ASI1 ERAD-associated E3 ubiquitin-protein ligase ASI1, Saccharomyces cerevisiae [P54074]

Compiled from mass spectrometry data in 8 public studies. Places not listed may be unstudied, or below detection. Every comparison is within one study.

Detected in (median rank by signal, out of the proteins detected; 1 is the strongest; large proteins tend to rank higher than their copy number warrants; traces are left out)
- cultured cells | no. 2100 of 4400 (5 studies, 1200 to 3200)

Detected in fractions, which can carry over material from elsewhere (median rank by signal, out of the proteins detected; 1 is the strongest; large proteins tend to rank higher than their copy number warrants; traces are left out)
- cultured cells, ER membranes, Elo3 immunoisolation | no. 440 of 2100 (1 study)

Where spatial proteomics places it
- nuclear envelope | yeast cells

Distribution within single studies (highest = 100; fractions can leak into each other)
- fractions of cultured cells: ER membranes, Rtn1 immunoisolation 100, crude membranes 70, carbonate-washed membranes 64, whole 30

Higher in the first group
- Saccharomyces cerevisiae cells grown in synthetic complete glucose medium; ups1Δ vs wild type: 3.3× (n=4)
- mitochondria isolated from Saccharomyces cerevisiae YPH499 cells; Sam37 S194E,S199E,T201E phosphomimetic mutant vs wild type, both at 37 °C: 1.5× (n=4)

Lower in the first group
- mitochondria isolated from Saccharomyces cerevisiae YPH499 cells; 37 °C vs 23 °C in wild type: 1.5× (n=4)

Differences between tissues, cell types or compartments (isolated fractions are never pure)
- Saccharomyces cerevisiae cells expressing Elo3 bait grown in SCD complete medium; Elo3-isolated ER membranes vs whole cell lysate: 22× higher (n=3)
- Saccharomyces cerevisiae cells expressing Rtn1 bait grown in SCD complete medium; Rtn1-isolated ER membranes vs whole cell lysate: 10× higher (n=3)